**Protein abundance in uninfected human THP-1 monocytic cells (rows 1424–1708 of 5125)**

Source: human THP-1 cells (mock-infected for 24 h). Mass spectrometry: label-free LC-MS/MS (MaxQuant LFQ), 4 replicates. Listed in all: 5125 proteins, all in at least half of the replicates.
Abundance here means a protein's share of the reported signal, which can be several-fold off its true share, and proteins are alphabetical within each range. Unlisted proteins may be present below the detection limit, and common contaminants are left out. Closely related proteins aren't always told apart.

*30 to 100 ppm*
ABHD10 (Palmitoyl-protein thioesterase ABHD10, mitochondrial) [Q9NUJ1]; ACBD3 (Golgi resident protein GCP60) [Q9H3P7]; ACOT1/ACOT2 (Acyl-coenzyme A thioesterase 1) [Q86TX2]; ACP1 (Low molecular weight phosphotyrosine protein phosphatase) [P24666]; ACTR1A (Alpha-centractin) [P61163]; ADNP (Activity-dependent neuroprotector homeobox protein) [Q9H2P0]; AHCYL1 (S-adenosylhomocysteine hydrolase-like protein 1) [O43865]; AKAP8 (A-kinase anchor protein 8) [O43823]; AP3M1 (AP-3 complex subunit mu-1) [Q9Y2T2]; APMAP (Adipocyte plasma membrane-associated protein) [Q9HDC9]; APPL1 (DCC-interacting protein 13-alpha) [Q9UKG1]; AQR (RNA helicase aquarius) [O60306]; ARID1A (AT-rich interactive domain-containing protein 1A) [O14497]; ASNS (Asparagine synthetase [glutamine-hydrolyzing]) [P08243]; ASPSCR1 (Tether containing UBX domain for GLUT4) [Q9BZE9]; ATG3 (Ubiquitin-like-conjugating enzyme ATG3) [Q9NT62].
ATP13A1 (Endoplasmic reticulum transmembrane helix translocase) [Q9HD20]; ATP2B4 (Plasma membrane calcium-transporting ATPase 4) [P23634]; ATP6V1G1 (V-type proton ATPase subunit G 1) [O75348]; BCAS2 (Pre-mRNA-splicing factor SPF27) [O75934]; BCCIP (BRCA2 and CDKN1A-interacting protein) [Q9P287]; BOP1 (Ribosome biogenesis protein BOP1) [Q14137]; BTAF1 (TATA-binding protein-associated factor 172) [O14981]; CAPZA2 (F-actin-capping protein subunit alpha-2) [P47755]; CARD9 (Caspase recruitment domain-containing protein 9) [Q9H257]; CARHSP1 (Calcium-regulated heat-stable protein 1) [Q9Y2V2]; CD44 (CD44 antigen) [P16070]; CENPV (Centromere protein V) [Q7Z7K6]; CHCHD2/CHCHD2P9 (Coiled-coil-helix-coiled-coil-helix domain-containing protein 2) [Q9Y6H1]; CHCHD4 (Mitochondrial intermembrane space import and assembly protein 40) [Q8N4Q1]; CHERP (Calcium homeostasis endoplasmic reticulum protein) [Q8IWX8]; CHI3L1 (Chitinase-3-like protein 1) [P36222].
CHTOP (Chromatin target of PRMT1 protein) [Q9Y3Y2]; CLPP (ATP-dependent Clp protease proteolytic subunit, mitochondrial) [Q16740]; COPS3 (COP9 signalosome complex subunit 3) [Q9UNS2]; COX7A2 (Cytochrome c oxidase subunit 7A2, mitochondrial) [P14406]; CPNE3 (Copine-3) [O75131]; CPSF2 (Cleavage and polyadenylation specificity factor subunit 2) [Q9P2I0]; CPSF3 (Cleavage and polyadenylation specificity factor subunit 3) [Q9UKF6]; CPSF7 (Cleavage and polyadenylation specificity factor subunit 7) [Q8N684]; CPT1A (Carnitine O-palmitoyltransferase 1, liver isoform) [P50416]; CSNK1A1 (Casein kinase I isoform alpha) [P48729]; CSNK2A2 (Casein kinase II subunit alpha') [P19784]; CSTF3 (Cleavage stimulation factor subunit 3) [Q12996]; CTCF (Transcriptional repressor CTCF) [P49711]; CTSB (Cathepsin B) [P07858]; CTSZ (Cathepsin Z) [Q9UBR2]; CWF19L1 (CWF19-like protein 1) [Q69YN2].
CZIB (CXXC motif containing zinc binding protein) [Q9NWV4]; DDX20 (Probable ATP-dependent RNA helicase DDX20) [Q9UHI6]; DHFR (Dihydrofolate reductase) [P00374]; DHX30 (ATP-dependent RNA helicase DHX30) [Q7L2E3]; DNAJA3 (DnaJ homolog subfamily A member 3, mitochondrial) [Q96EY1]; DNPEP (Aspartyl aminopeptidase) [Q9ULA0]; DNTTIP2 (Deoxynucleotidyltransferase terminal-interacting protein 2) [Q5QJE6]; DPF2 (Zinc finger protein ubi-d4) [Q92785]; DPP7 (Dipeptidyl peptidase 2) [Q9UHL4]; DUSP3 (Dual specificity protein phosphatase 3) [P51452]; DYNC1I2 (Cytoplasmic dynein 1 intermediate chain 2) [Q13409]; EEF1E1 (Eukaryotic translation elongation factor 1 epsilon-1) [O43324]; EIF2B2 (Translation initiation factor eIF2B subunit beta) [P49770]; EIF2B5 (Translation initiation factor eIF2B subunit epsilon) [Q13144]; ELF1 (ETS-related transcription factor Elf-1) [P32519]; EMG1 (Ribosomal RNA small subunit methyltransferase NEP1) [Q92979].
EWSR1 (RNA-binding protein EWS) [Q01844]; FADS2 (Acyl-CoA 6-desaturase) [O95864]; FANCI (Fanconi anemia group I protein) [Q9NVI1]; FBXO30 (F-box only protein 30) [Q8TB52]; FKBP2 (Peptidyl-prolyl cis-trans isomerase FKBP2) [P26885]; FKBP8 (Peptidyl-prolyl cis-trans isomerase FKBP8) [Q14318]; FRG1 (Protein FRG1) [Q14331]; GAA (Lysosomal alpha-glucosidase) [P10253]; GATAD2B (Transcriptional repressor p66-beta) [Q8WXI9]; GCLM (Glutamate--cysteine ligase regulatory subunit) [P48507]; GFUS (GDP-L-fucose synthase) [Q13630]; GK/GK3 (Glycerol kinase) [P32189]; GLG1 (Golgi apparatus protein 1) [Q92896]; GMIP (GEM-interacting protein) [Q9P107]; GOLGA3 (Golgin subfamily A member 3) [Q08378]; GOLPH3 (Golgi phosphoprotein 3) [Q9H4A6].
GORASP2 (Golgi reassembly-stacking protein 2) [Q9H8Y8]; H1-0 (Histone H1.0) [P07305]; HBS1L (HBS1-like protein) [Q9Y450]; HDAC1 (Histone deacetylase 1) [Q13547]; HDDC2 (5'-deoxynucleotidase HDDC2) [Q7Z4H3]; HDGFL2 (Hepatoma-derived growth factor-related protein 2) [Q7Z4V5]; HGS (Hepatocyte growth factor-regulated tyrosine kinase substrate) [O14964]; HNRNPH2 (Heterogeneous nuclear ribonucleoprotein H2) [P55795]; HSD17B11 (Estradiol 17-beta-dehydrogenase 11) [Q8NBQ5]; HSPA14 (Heat shock 70 kDa protein 14) [Q0VDF9]; IDH3G (Isocitrate dehydrogenase [NAD] subunit gamma, mitochondrial) [P51553]; IDI1 (Isopentenyl-diphosphate Delta-isomerase 1) [Q13907]; IFT25 (Intraflagellar transport protein 25 homolog) [Q9Y547]; ILK (Scaffold protein ILK) [Q13418]; ILKAP (Integrin-linked kinase-associated serine/threonine phosphatase 2C) [Q9H0C8]; INPPL1 (Phosphatidylinositol 3,4,5-trisphosphate 5-phosphatase 2) [O15357].
IPO9 (Importin-9) [Q96P70]; ITGA4 (Integrin alpha-4) [P13612]; ITPA (Inosine triphosphate pyrophosphatase) [Q9BY32]; IWS1 (Protein IWS1 homolog) [Q96ST2]; JPT2 (Jupiter microtubule associated homolog 2) [Q9H910]; KDM4A (Lysine-specific demethylase 4A) [O75164]; KIF11 (Kinesin-like protein KIF11) [P52732]; KIF4A (Chromosome-associated kinesin KIF4A) [O95239]; LAMTOR1 (Ragulator complex protein LAMTOR1) [Q6IAA8]; LBR (Delta(14)-sterol reductase LBR) [Q14739]; LIMA1 (LIM domain and actin-binding protein 1) [Q9UHB6]; LPCAT1 (Lysophosphatidylcholine acyltransferase 1) [Q8NF37]; LRPAP1 (Alpha-2-macroglobulin receptor-associated protein) [P30533]; LSM4 (U6 snRNA-associated Sm-like protein LSm4) [Q9Y4Z0]; LUC7L3 (Luc7-like protein 3) [O95232]; MCCC2 (Methylcrotonoyl-CoA carboxylase beta chain, mitochondrial) [Q9HCC0].
MESD (LRP chaperone MESD) [Q14696]; MOB1A (MOB kinase activator 1A) [Q9H8S9]; MOV10 (Helicase MOV-10) [Q9HCE1]; MPC2 (Mitochondrial pyruvate carrier 2) [O95563]; MRI1 (Methylthioribose-1-phosphate isomerase) [Q9BV20]; MRPL11 (Large ribosomal subunit protein uL11m) [Q9Y3B7]; MRPL15 (Large ribosomal subunit protein uL15m) [Q9P015]; MRPL3 (Large ribosomal subunit protein uL3m) [P09001]; MTHFD1L (Monofunctional C1-tetrahydrofolate synthase, mitochondrial) [Q6UB35]; MYO1C (Unconventional myosin-Ic) [O00159]; MYO1G (Unconventional myosin-Ig) [B0I1T2]; MYOF (Myoferlin) [Q9NZM1]; NAE1 (NEDD8-activating enzyme E1 regulatory subunit) [Q13564]; NAGA (Alpha-N-acetylgalactosaminidase) [P17050]; NAMPT (Nicotinamide phosphoribosyltransferase) [P43490]; NCF2 (Neutrophil cytosol factor 2) [P19878].
NCLN (BOS complex subunit NCLN) [Q969V3]; NDUFA10 (NADH dehydrogenase [ubiquinone] 1 alpha subcomplex subunit 10, mitochondrial) [O95299]; NDUFA5 (NADH dehydrogenase [ubiquinone] 1 alpha subcomplex subunit 5) [Q16718]; NDUFA8 (NADH dehydrogenase [ubiquinone] 1 alpha subcomplex subunit 8) [P51970]; NDUFA9 (NADH dehydrogenase [ubiquinone] 1 alpha subcomplex subunit 9, mitochondrial) [Q16795]; NDUFAB1 (Acyl carrier protein, mitochondrial) [O14561]; NDUFV1 (NADH dehydrogenase [ubiquinone] flavoprotein 1, mitochondrial) [P49821]; NDUFV3 (NADH dehydrogenase [ubiquinone] flavoprotein 3, mitochondrial) [P56181]; NEK9 (Serine/threonine-protein kinase Nek9) [Q8TD19]; NIBAN1 (Protein Niban 1) [Q9BZQ8]; NIFK (MKI67 FHA domain-interacting nucleolar phosphoprotein) [Q9BYG3]; NIPBL (Nipped-B-like protein) [Q6KC79]; NLN (Neurolysin, mitochondrial) [Q9BYT8]; NOB1 (RNA-binding protein NOB1) [Q9ULX3]; NOC2L (Nucleolar complex protein 2 homolog) [Q9Y3T9]; NOL6 (Nucleolar protein 6) [Q9H6R4].
NOSIP (Nitric oxide synthase-interacting protein) [Q9Y314]; NPC2 (NPC intracellular cholesterol transporter 2) [P61916]; NQO1 (NAD(P)H dehydrogenase [quinone] 1) [P15559]; NSFL1C (NSFL1 cofactor p47) [Q9UNZ2]; NT5DC1 (5'-nucleotidase domain-containing protein 1) [Q5TFE4]; NUBP2 (Cytosolic Fe-S cluster assembly factor NUBP2) [Q9Y5Y2]; NUDCD1 (NudC domain-containing protein 1) [Q96RS6]; NUP37 (Nucleoporin Nup37) [Q8NFH4]; NUP54 (Nucleoporin p54) [Q7Z3B4]; NUP85 (Nuclear pore complex protein Nup85) [Q9BW27]; NUP88 (Nuclear pore complex protein Nup88) [Q99567]; OGFR (Opioid growth factor receptor) [Q9NZT2]; OSBP (Oxysterol-binding protein 1) [P22059]; OTULIN (Ubiquitin thioesterase otulin) [Q96BN8]; OTULINL (Inactive ubiquitin thioesterase OTULINL) [Q9NUU6]; PAFAH1B2 (Platelet-activating factor acetylhydrolase IB subunit alpha2) [P68402].
PBK (Lymphokine-activated killer T-cell-originated protein kinase) [Q96KB5]; PBRM1 (Protein polybromo-1) [Q86U86]; PCK2 (Phosphoenolpyruvate carboxykinase [GTP], mitochondrial) [Q16822]; PCNP (PEST proteolytic signal-containing nuclear protein) [Q8WW12]; PDCD10 (Programmed cell death protein 10) [Q9BUL8]; PDCD4 (Programmed cell death protein 4) [Q53EL6]; PDLIM5 (PDZ and LIM domain protein 5) [Q96HC4]; PDXDC1 (Pyridoxal-dependent decarboxylase domain-containing protein 1) [Q6P996]; PFDN1 (Prefoldin subunit 1) [O60925]; PGRMC2 (Membrane-associated progesterone receptor component 2) [O15173]; PHF5A (PHD finger-like domain-containing protein 5A) [Q7RTV0]; PIN1 (Peptidyl-prolyl cis-trans isomerase NIMA-interacting 1) [Q13526]; PITPNB (Phosphatidylinositol transfer protein beta isoform) [P48739]; PITRM1 (Presequence protease, mitochondrial) [Q5JRX3]; PLOD1 (Procollagen-lysine,2-oxoglutarate 5-dioxygenase 1) [Q02809]; PML (Protein PML) [P29590].
POLA1 (DNA polymerase alpha catalytic subunit) [P09884]; POLD2 (DNA polymerase delta subunit 2) [P49005]; POLR1C (DNA-directed RNA polymerases I and III subunit RPAC1) [O15160]; POLR2E (DNA-directed RNA polymerases I, II, and III subunit RPABC1) [P19388]; POLR2H (DNA-directed RNA polymerases I, II, and III subunit RPABC3) [P52434]; POR (NADPH--cytochrome P450 reductase) [P16435]; PPIL1 (Peptidyl-prolyl cis-trans isomerase-like 1) [Q9Y3C6]; PPP1R12A (Protein phosphatase 1 regulatory subunit 12A) [O14974]; PPP1R8 (Nuclear inhibitor of protein phosphatase 1) [Q12972]; PPP4R2 (Serine/threonine-protein phosphatase 4 regulatory subunit 2) [Q9NY27]; PPP6R1 (Serine/threonine-protein phosphatase 6 regulatory subunit 1) [Q9UPN7]; PPP6R3 (Serine/threonine-protein phosphatase 6 regulatory subunit 3) [Q5H9R7]; PREB (Guanine nucleotide-exchange factor SEC12) [Q9HCU5]; PRKACB (cAMP-dependent protein kinase catalytic subunit beta) [P22694]; PRKAR1A (cAMP-dependent protein kinase type I-alpha regulatory subunit) [P10644]; PRKCB (Protein kinase C beta type) [P05771].
PSMD9 (26S proteasome non-ATPase regulatory subunit 9) [O00233]; PSMG2 (Proteasome assembly chaperone 2) [Q969U7]; PTBP3 (Polypyrimidine tract-binding protein 3) [O95758]; PTPN11 (Tyrosine-protein phosphatase non-receptor type 11) [Q06124]; PUM3 (Pumilio homolog 3) [Q15397]; PYCR1 (Pyrroline-5-carboxylate reductase 1, mitochondrial) [P32322]; QPRT (Nicotinate-nucleotide pyrophosphorylase [carboxylating]) [Q15274]; RAB27A (Ras-related protein Rab-27A) [P51159]; RAB3GAP1 (Rab3 GTPase-activating protein catalytic subunit) [Q15042]; RAD23A (UV excision repair protein RAD23 homolog A) [P54725]; RAE1 (mRNA export factor RAE1) [P78406]; RBM22 (Pre-mRNA-splicing factor RBM22) [Q9NW64]; RCN1 (Reticulocalbin-1) [Q15293]; RCOR1 (REST corepressor 1) [Q9UKL0]; RELA (Transcription factor p65) [Q04206]; RET (Proto-oncogene tyrosine-protein kinase receptor Ret) [P07949].
RFC2 (Replication factor C subunit 2) [P35250]; RFC5 (Replication factor C subunit 5) [P40937]; RING1 (E3 ubiquitin-protein ligase RING1) [Q06587]; RMC1 (Regulator of MON1-CCZ1 complex) [Q96DM3]; RNASEH2C (Ribonuclease H2 subunit C) [Q8TDP1]; RNPS1 (RNA-binding protein with serine-rich domain 1) [Q15287]; RPA2 (Replication protein A 32 kDa subunit) [P15927]; RPAP3 (RNA polymerase II-associated protein 3) [Q9H6T3]; RPRD1B (Regulation of nuclear pre-mRNA domain-containing protein 1B) [Q9NQG5]; RRS1 (Ribosome biogenesis regulatory protein homolog) [Q15050]; RTF1 (RNA polymerase-associated protein RTF1 homolog) [Q92541]; SAMM50 (Sorting and assembly machinery component 50 homolog) [Q9Y512]; SAP18 (Histone deacetylase complex subunit SAP18) [O00422]; SBDS (Ribosome maturation protein SBDS) [Q9Y3A5]; SCAF11 (Protein SCAF11) [Q99590]; SCRIB (Protein scribble homolog) [Q14160].
SDF4 (45 kDa calcium-binding protein) [Q9BRK5]; SEC23IP (SEC23-interacting protein) [Q9Y6Y8]; SEC24D (Protein transport protein Sec24D) [O94855]; SEC61B (Protein transport protein Sec61 subunit beta) [P60468]; SEPTIN9 (Septin-9) [Q9UHD8]; SERPINB10 (Serpin B10) [P48595]; SERPINB6 (Serpin B6) [P35237]; SH3BP1 (SH3 domain-binding protein 1) [Q9Y3L3]; SHTN1 (Shootin-1) [A0MZ66]; SLC16A1 (Monocarboxylate transporter 1) [P53985]; SLC2A1 (Solute carrier family 2, facilitated glucose transporter member 1) [P11166]; SLK (STE20-like serine/threonine-protein kinase) [Q9H2G2]; SNRPC (U1 small nuclear ribonucleoprotein C) [P09234]; SNRPG/SNRPGP15 (Small nuclear ribonucleoprotein G) [P62308]; SOD2 (Superoxide dismutase [Mn], mitochondrial) [P04179]; SPART (Spartin) [Q8N0X7].
SPR (Sepiapterin reductase) [P35270]; SQSTM1 (Sequestosome-1) [Q13501]; SSR1 (Translocon-associated protein subunit alpha) [P43307]; STIM1 (Stromal interaction molecule 1) [Q13586]; STING1 (Stimulator of interferon genes protein) [Q86WV6]; STK26 (Serine/threonine-protein kinase 26) [Q9P289]; STK4 (Serine/threonine-protein kinase 4) [Q13043]; STXBP3 (Syntaxin-binding protein 3) [O00186]; SUN2 (SUN domain-containing protein 2) [Q9UH99]; TAOK3 (Serine/threonine-protein kinase TAO3) [Q9H2K8]; TFAM (Transcription factor A, mitochondrial) [Q00059]; TICAM2/TMED7 (TIR domain-containing adapter molecule 2) [Q86XR7]; TIMM13 (Mitochondrial import inner membrane translocase subunit Tim13) [Q9Y5L4]; TMCO1 (Calcium load-activated calcium channel) [Q9UM00]; TMED9 (Transmembrane emp24 domain-containing protein 9) [Q9BVK6]; TMEM109 (Voltage-gated monoatomic cation channel TMEM109) [Q9BVC6].
TMEM30A (Cell cycle control protein 50A) [Q9NV96]; TMT1B (Thiol S-methyltransferase TMT1B) [Q6UX53]; TNFAIP8L2 (Tumor necrosis factor alpha-induced protein 8-like protein 2) [Q6P589]; TNS3 (Tensin-3) [Q68CZ2]; TOMM20 (Mitochondrial import receptor subunit TOM20 homolog) [Q15388]; TPP1 (Tripeptidyl-peptidase 1) [O14773]; TPX2 (Targeting protein for Xklp2) [Q9ULW0]; TSFM (Elongation factor Ts, mitochondrial) [P43897]; TSNAX (Translin-associated protein X) [Q99598]; TSPO (Translocator protein) [P30536]; TSR1 (Pre-rRNA-processing protein TSR1 homolog) [Q2NL82]; TUBB4A (Tubulin beta-4A chain) [P04350]; TYMS (Thymidylate synthase) [P04818]; UBE2V1 (Ubiquitin-conjugating enzyme E2 variant 1) [Q13404]; UBLCP1 (Ubiquitin-like domain-containing CTD phosphatase 1) [Q8WVY7]; UBXN1 (UBX domain-containing protein 1) [Q04323].
UCK2 (Uridine-cytidine kinase 2) [Q9BZX2]; UFD1 (Ubiquitin recognition factor in ER-associated degradation protein 1) [Q92890]; UROD (Uroporphyrinogen decarboxylase) [P06132]; VBP1 (Prefoldin subunit 3) [P61758]; VCPIP1 (Deubiquitinating protein VCPIP1) [Q96JH7]; WAS (Actin nucleation-promoting factor WAS) [P42768]; WDHD1 (WD repeat and HMG-box DNA-binding protein 1) [O75717]; WDR12 (Ribosome biogenesis protein WDR12) [Q9GZL7]; WDR3 (WD repeat-containing protein 3) [Q9UNX4]; WDR5 (WD repeat-containing protein 5) [P61964]; WDR77 (Methylosome protein WDR77) [Q9BQA1]; XAB2 (Pre-mRNA-splicing factor SYF1) [Q9HCS7]; YTHDF2 (YTH domain-containing family protein 2) [Q9Y5A9].